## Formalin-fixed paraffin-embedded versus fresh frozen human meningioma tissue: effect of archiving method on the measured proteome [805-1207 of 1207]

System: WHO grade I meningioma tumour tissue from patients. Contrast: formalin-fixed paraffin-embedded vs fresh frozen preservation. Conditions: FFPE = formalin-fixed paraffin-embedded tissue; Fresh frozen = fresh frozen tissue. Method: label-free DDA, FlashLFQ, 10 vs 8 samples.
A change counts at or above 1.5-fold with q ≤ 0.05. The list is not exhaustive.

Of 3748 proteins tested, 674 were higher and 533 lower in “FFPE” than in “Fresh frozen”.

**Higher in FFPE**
  COMMD9; 1.9×, q=2e-05
  AKR7A2; 1.9×, q=0.0008
  UBA52; 1.9×, q=0.0002
  LTC4S; 1.9×, q=0.03
  TAGLN; 1.9×, q=0.0008
  RBMXL1; 1.9×, q=0.007
  PPIL1; 1.9×, q=0.002
  HYPK; 1.9×, q=0.0007
  PGRMC2; 1.9×, q=0.001
  YBX3; 1.9×, q=8e-05
  NUDT4; 1.9×, q=0.005
  YAP1; 1.9×, q=1e-05
  PEF1; 1.9×, q=0.008
  ARL2BP; 1.9×, q=0.008
  ST20-MTHFS; 1.9×, q=0.05
  CD276; 1.9×, q=0.02
  APOC3; 1.9×, q=0.02
  BCL2L1; 1.9×, q=0.02
  GIMAP1-GIMAP5; 1.9×, q=0.05
  CTSC; 1.9×, q=0.02
  CNRIP1; 1.9×, q=0.001
  CHTOP; 1.9×, q=0.002
  SPRYD4; 1.9×, q=0.01
  DCTPP1; 1.9×, q=1e-05
  TRAPPC3; 1.9×, q=0.0004
  RPL13; 1.9×, q=5e-05
  RPL10A; 1.9×, q=3e-05
  QPCTL; 1.9×, q=0.003
  S100A9; 1.9×, q=0.02
  UBE2A; 1.9×, q=0.004
  PRXL2B; 1.9×, q=0.02
  SNU13; 1.9×, q=0.02
  TUBB8; 1.9×, q=0.004
  GRN; 1.9×, q=0.01
  CIAO2B; 1.8×, q=0.02
  PSMB10; 1.8×, q=0.006
  PDE6D; 1.8×, q=0.01
  CRABP1; 1.8×, q=0.02
  GYPC; 1.8×, q=0.01
  YIPF4; 1.8×, q=0.006
  ABHD11; 1.8×, q=0.008
  DDRGK1; 1.8×, q=3e-05
  CTSZ; 1.8×, q=0.003
  OSGEP; 1.8×, q=1e-05
  ST13P4; 1.8×, q=0.005
  APOL2; 1.8×, q=0.02
  GMFG; 1.8×, q=0.001
  RPL10; 1.8×, q=0.007
  SNX12; 1.8×, q=8e-05
  VAMP5; 1.8×, q=0.007
  HYI; 1.8×, q=0.02
  SNRPA1; 1.8×, q=0.0005
  NDUFS4; 1.8×, q=0.01
  TRAPPC1; 1.8×, q=0.002
  H2AX; 1.8×, q=0.02
  HIF1AN; 1.8×, q=0.0003
  UQCRQ; 1.8×, q=0.003
  PGLS; 1.8×, q=0.0002
  ACTBL2; 1.8×, q=7e-07
  BORCS6; 1.8×, q=0.0005
  RPS3A; 1.8×, q=0.0002
  WAS; 1.8×, q=0.01
  HMGN4; 1.8×, q=0.03
  THTPA; 1.8×, q=0.0002
  HEMK2; 1.8×, q=0.004
  SF3B4; 1.8×, q=0.0008
  APOC1; 1.8×, q=0.05
  SRSF11; 1.8×, q=0.04
  EIF4E2; 1.8×, q=0.003
  VPS25; 1.8×, q=0.0002
  DPM1; 1.8×, q=4e-05
  HNRNPH3; 1.8×, q=0.0004
  PRRC1; 1.8×, q=0.001
  SLAIN2; 1.8×, q=0.0009
  FCGR1A; 1.8×, q=0.02
  EMC3; 1.8×, q=9e-05
  PAFAH1B2; 1.8×, q=0.0004
  PRPH; 1.8×, q=0.002
  MRI1; 1.8×, q=0.006
  COX5A; 1.8×, q=0.001
  LAMTOR5; 1.8×, q=0.02
  LGALS3; 1.8×, q=0.003
  FUCA1; 1.8×, q=0.03
  RBM8A; 1.8×, q=0.0004
  RPL36; 1.8×, q=0.0001
  MAN2B1; 1.8×, q=0.001
  JPT2; 1.8×, q=0.001
  DBI; 1.8×, q=0.01
  PPP2R1B; 1.8×, q=0.004
  HEBP2; 1.8×, q=0.007
  ARL3; 1.8×, q=0.001
  ACOT13; 1.8×, q=0.005
  UBE2K; 1.8×, q=0.0001
  PURB; 1.8×, q=0.002
  CD2BP2; 1.8×, q=0.0005
  SNX15; 1.7×, q=0.03
  LIN7C; 1.7×, q=0.0001
  PLXDC2; 1.7×, q=0.03
  PPBP; 1.7×, q=0.02
  AP1S2; 1.7×, q=0.003
  COMMD6; 1.7×, q=0.0003
  NAGA; 1.7×, q=0.002
  NUDT3; 1.7×, q=6e-05
  CHMP6; 1.7×, q=0.02
  RAB5C; 1.7×, q=5e-05
  PSMA1; 1.7×, q=5e-05
  MRPS23; 1.7×, q=0.0002
  HVCN1; 1.7×, q=0.006
  UBQLN2; 1.7×, q=1e-05
  ARPP19; 1.7×, q=0.04
  BAK1; 1.7×, q=0.003
  RPL36A; 1.7×, q=0.003
  BORCS5; 1.7×, q=0.03
  GAR1; 1.7×, q=0.001
  MAN2C1; 1.7×, q=0.002
  DCXR; 1.7×, q=0.0004
  PSMA6; 1.7×, q=0.0003
  BANF1; 1.7×, q=0.03
  PLD3; 1.7×, q=0.006
  F5GX77 – Multifunctional methyltransferase subunit TRM112-like protein; 1.7×, q=0.0003
  CALCOCO1; 1.7×, q=0.02
  PFN1; 1.7×, q=0.0001
  PSMA5; 1.7×, q=0.0004
  JPT1; 1.7×, q=0.001
  RAB5A; 1.7×, q=1e-05
  CD14; 1.7×, q=0.02
  RAB2A; 1.7×, q=2e-05
  NDUFS5; 1.7×, q=0.002
  EIF1AD; 1.7×, q=0.02
  EIPR1; 1.7×, q=0.0004
  SCARF2; 1.7×, q=0.009
  RBPMS; 1.7×, q=0.0006
  HEBP1; 1.7×, q=0.03
  CLTB; 1.7×, q=0.001
  MYL9; 1.7×, q=0.006
  RPL17; 1.7×, q=0.0001
  APOD; 1.7×, q=0.02
  CHMP1A; 1.7×, q=0.001
  RPL11; 1.7×, q=0.0004
  STX7; 1.7×, q=0.005
  EPN1; 1.7×, q=5e-05
  TMED2; 1.7×, q=0.0005
  PDXK; 1.7×, q=0.05
  QDPR; 1.7×, q=0.0005
  B3GAT3; 1.7×, q=0.04
  DAP; 1.7×, q=0.02
  CCDC9; 1.7×, q=0.002
  MMP14; 1.7×, q=0.004
  UBE2E2; 1.7×, q=0.01
  MRPL48; 1.7×, q=0.008
  GRB2; 1.7×, q=0.0008
  GTF2IRD2; 1.7×, q=0.05
  MRPS34; 1.7×, q=0.02
  NENF; 1.7×, q=0.0006
  PSMA3; 1.7×, q=7e-05
  PHF5A; 1.6×, q=0.01
  NDUFAF3; 1.6×, q=0.02
  SH3BP1; 1.6×, q=0.02
  A0A087X1J7 – Glutathione peroxidase; 1.6×, q=0.04
  TRIR; 1.6×, q=0.02
  KIF5A; 1.6×, q=0.01
  A0A2R8Y455 – COMM domain-containing protein; 1.6×, q=0.006
  APMAP; 1.6×, q=9e-05
  NDUFA4; 1.6×, q=0.03
  GSS; 1.6×, q=0.006
  RAB22A; 1.6×, q=0.0003
  SRSF5; 1.6×, q=0.0009
  SSR1; 1.6×, q=0.005
  MBNL1; 1.6×, q=0.05
  SLC38A10; 1.6×, q=0.002
  FADD; 1.6×, q=0.005
  SRSF1; 1.6×, q=0.005
  GMPPB; 1.6×, q=0.001
  RRAS; 1.6×, q=0.02
  SRP14; 1.6×, q=0.004
  PTP4A2; 1.6×, q=0.008
  GALT; 1.6×, q=0.0002
  NAGK; 1.6×, q=0.0008
  LSM4; 1.6×, q=0.002
  PHB2; 1.6×, q=0.01
  NUDCD2; 1.6×, q=0.02
  NAXD; 1.6×, q=0.0004
  LGALS8; 1.6×, q=0.01
  CLCN7; 1.6×, q=0.02
  HDHD3; 1.6×, q=0.04
  MYDGF; 1.6×, q=0.03
  UBQLN1; 1.6×, q=0.0006
  DPY19L3; 1.6×, q=0.02
  NCS1; 1.6×, q=0.04
  CBFB; 1.6×, q=0.01
  TRAPPC6B; 1.6×, q=0.004
  RAB14; 1.6×, q=5e-05
  OTUD6B; 1.6×, q=0.02
  SUMF1; 1.6×, q=0.04
  UBXN1; 1.6×, q=0.001
  ATP5F1A; 1.6×, q=0.006
  DHODH; 1.6×, q=0.01
  TARS3; 1.6×, q=0.002
  ACAT2; 1.6×, q=0.003
  GMFB; 1.6×, q=0.0007
  GNB2; 1.6×, q=0.009
  SRSF7; 1.6×, q=0.01
  GMPPA; 1.6×, q=0.006
  ENO1; 1.6×, q=0.03
  UBE2R2; 1.6×, q=0.03
  MRPL58; 1.6×, q=0.01
  MAP7D1; 1.6×, q=0.02
  HSD17B10; 1.6×, q=0.008
  PYCR3; 1.6×, q=0.005
  VWA1; 1.6×, q=0.02
  PRRC2A; 1.6×, q=0.03
  UBE2L6; 1.6×, q=0.01
  ADPGK; 1.6×, q=0.02
  GM2A; 1.6×, q=0.02
  POLR2E; 1.6×, q=0.0008
  YBX1; 1.5×, q=0.006
  DDAH2; 1.5×, q=0.03
  UBE2D1; 1.5×, q=0.01
  STX8; 1.5×, q=0.004
  RPL3; 1.5×, q=0.0008
  SNRPB2; 1.5×, q=0.005
  PDZD11; 1.5×, q=0.04
  A0A0A0MRJ6 – Protein-L-isoaspartate O-methyltransferase; 1.5×, q=0.001
  NME1; 1.5×, q=0.0007
  BLVRB; 1.5×, q=0.02
  A0A024RCR6 – BCL2-associated athanogene 6; 1.5×, q=0.0008
  RNASET2; 1.5×, q=0.04
  ZNF428; 1.5×, q=0.04
  GORASP2; 1.5×, q=0.0005
  ELAVL1; 1.5×, q=0.002
  GAPDH; 1.5×, q=0.006
  NCBP2; 1.5×, q=0.002
  NDUFA12; 1.5×, q=0.02
  TMEM43; 1.5×, q=0.008
  SNAP23; 1.5×, q=0.006
  PSMB7; 1.5×, q=0.002
  CCS; 1.5×, q=0.002
  IL16; 1.5×, q=0.03
  VTI1B; 1.5×, q=0.001
  TMED1; 1.5×, q=0.007
  C15orf38-AP3S2; 1.5×, q=0.001
  FN3K; 1.5×, q=0.001
  EIF4A2; 1.5×, q=0.02
  EEF1D; 1.5×, q=0.0001
  EFHD2; 1.5×, q=0.007
  EEF1E1; 1.5×, q=0.0009
  RRM2B; 1.5×, q=0.03
  SAR1A; 1.5×, q=0.006
  TPD52L2; 1.5×, q=0.01
  RPL19; 1.5×, q=0.007
  TPP1; 1.5×, q=0.02
  UFC1; 1.5×, q=0.005
  PRDX2; 1.5×, q=0.02
  ISG15; 1.5×, q=0.04
  AP1S1; 1.5×, q=0.001
  DYNLL1; 1.5×, q=0.04
  PURA; 1.5×, q=0.005
  SCARB2; 1.5×, q=0.001
  H7C1J4 – Chromosome 6 open reading frame 107, isoform CRA_b; 1.5×, q=0.03
  CDK4; 1.5×, q=0.01
  HNRNPA1; 1.5×, q=0.03
  SCAMP2; 1.5×, q=0.02
  NDUFS3; 1.5×, q=0.006
  ARL8A; 1.5×, q=0.03
  CPNE2; 1.5×, q=0.02
  A0A1B0GUL7 – Protein kinase domain-containing protein; 1.5×, q=0.02

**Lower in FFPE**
  LUC7L2; 1.7×, q=0.002
  ACSL3; 1.7×, q=0.02
  PACSIN2; 1.7×, q=0.01
  DLG1; 1.7×, q=0.003
  HSP90AA1; 1.7×, q=0.03
  TRIM21; 1.7×, q=0.04
  STAT1; 1.7×, q=0.005
  HNRNPUL1; 1.7×, q=4e-05
  LUC7L3; 1.7×, q=0.001
  ADH5; 1.7×, q=0.0003
  SNX5; 1.7×, q=0.002
  HSP90B1; 1.7×, q=0.01
  IVD; 1.7×, q=0.0005
  PSMD1; 1.7×, q=0.002
  PDLIM7; 1.6×, q=0.0004
  NAMPT; 1.6×, q=0.006
  OXCT1; 1.6×, q=0.02
  BCAT2; 1.6×, q=0.02
  LRRFIP2; 1.6×, q=0.002
  GSR; 1.6×, q=0.0008
  CPT1A; 1.6×, q=0.02
  ACAT1; 1.6×, q=0.02
  CGNL1; 1.6×, q=0.006
  CTNND1; 1.6×, q=5e-05
  FCHO2; 1.6×, q=0.03
  WDR1; 1.6×, q=0.004
  EXOC1; 1.6×, q=0.005
  LIMA1; 1.6×, q=0.008
  EIF4G2; 1.6×, q=0.001
  SERPING1; 1.6×, q=0.008
  ABCE1; 1.6×, q=0.0004
  AIMP1; 1.6×, q=0.001
  SPART; 1.6×, q=0.0005
  FBL; 1.6×, q=0.002
  DPY19L1; 1.6×, q=0.008
  ERAP1; 1.6×, q=0.01
  PRKCD; 1.6×, q=0.008
  FMNL2; 1.6×, q=0.02
  NAPA; 1.6×, q=0.0006
  TRIM26; 1.6×, q=0.03
  RUVBL1; 1.6×, q=0.0009
  CP; 1.6×, q=0.02
  A0A1W2PPZ5 – Transcription elongation factor A protein 1; 1.6×, q=0.0005
  FAM98B; 1.6×, q=0.0003
  PDP1; 1.6×, q=0.03
  AGPS; 1.6×, q=0.01
  EHBP1; 1.6×, q=0.03
  SIPA1L1; 1.6×, q=0.02
  TALDO1; 1.6×, q=0.0005
  GOLGB1; 1.6×, q=0.004
  PDIA3; 1.6×, q=0.01
  IGKC; 1.6×, q=0.05
  STK24; 1.6×, q=0.0003
  TMEM165; 1.6×, q=0.002
  SKIC3; 1.6×, q=0.003
  PDE12; 1.6×, q=0.004
  TMX4; 1.6×, q=0.002
  ITIH4; 1.6×, q=0.04
  DDX5; 1.6×, q=0.0001
  CCT5; 1.6×, q=0.002
  TFCP2; 1.6×, q=0.05
  NUP98; 1.6×, q=0.003
  ATP2A2; 1.6×, q=0.02
  CCDC50; 1.6×, q=0.006
  RCN1; 1.6×, q=0.02
  CAND1; 1.6×, q=0.02
  USO1; 1.6×, q=0.004
  RCC2; 1.6×, q=0.001
  ATP5PD; 1.6×, q=0.02
  SFPQ; 1.6×, q=0.0004
  FAM120A; 1.6×, q=0.0002
  DNAJA2; 1.6×, q=3e-05
  JCAD; 1.6×, q=0.02
  PXN; 1.6×, q=0.003
  NDUFB8; 1.6×, q=0.004
  SEC23IP; 1.6×, q=0.004
  ECI2; 1.6×, q=0.002
  KPNA4; 1.6×, q=0.03
  CKAP5; 1.6×, q=0.0007
  MESD; 1.6×, q=0.0001
  ZC3HAV1; 1.6×, q=0.004
  RER1; 1.6×, q=0.01
  STUB1; 1.6×, q=0.03
  GNAI3; 1.6×, q=0.03
  ALDH1A1; 1.6×, q=0.03
  SCAMP4; 1.6×, q=0.003
  PPP2CA; 1.6×, q=0.005
  STIM1; 1.6×, q=0.007
  A1BG; 1.6×, q=0.02
  DDX17; 1.6×, q=0.0004
  SRP68; 1.6×, q=0.01
  YARS1; 1.6×, q=0.02
  PPP2R2D; 1.6×, q=0.02
  CASP1; 1.6×, q=0.01
  CAPRIN1; 1.6×, q=0.0007
  CDC42BPA; 1.6×, q=0.005
  YWHAQ; 1.6×, q=0.002
  KPNA1; 1.6×, q=0.03
  PITPNA; 1.6×, q=0.006
  A0A087X117 – Nodal modulator 1; 1.6×, q=0.002
  MTA2; 1.6×, q=0.02
  ANKFY1; 1.6×, q=0.0007
  IGHV3-7; 1.6×, q=0.02
  IPO5; 1.6×, q=0.008
  ZRANB2; 1.6×, q=0.01
  ACTR1B; 1.5×, q=0.02
  HYOU1; 1.5×, q=0.006
  PPA1; 1.5×, q=0.01
  FAM114A1; 1.5×, q=0.0009
  AHCY; 1.5×, q=0.002
  GSPT1; 1.5×, q=0.005
  VPS35; 1.5×, q=0.01
  TRIOBP; 1.5×, q=0.005
  ERGIC1; 1.5×, q=0.003
  IGKV1-6; 1.5×, q=0.03
  PGD; 1.5×, q=0.004
  RAB34; 1.5×, q=0.002
  SKP1; 1.5×, q=0.005
  SART1; 1.5×, q=0.001
  HNRNPC; 1.5×, q=0.002
  SNX6; 1.5×, q=0.003
  UFL1; 1.5×, q=0.008
  MDH1; 1.5×, q=0.006
  SMARCA2; 1.5×, q=0.006
  STRAP; 1.5×, q=0.0003
  SMU1; 1.5×, q=0.0004
  OSBP; 1.5×, q=0.007
  POLR2B; 1.5×, q=0.001
  CORO1C; 1.5×, q=0.01
  CALR; 1.5×, q=0.01
  MRE11; 1.5×, q=0.0001
  COPG2; 1.5×, q=0.007
  EIF3L; 1.5×, q=0.009
  NMT1; 1.5×, q=0.0001
  A0A0A0MSW4 – Phosphatidylinositol transfer protein beta isoform; 1.5×, q=0.05
  FKBP15; 1.5×, q=0.002
  PSIP1; 1.5×, q=0.02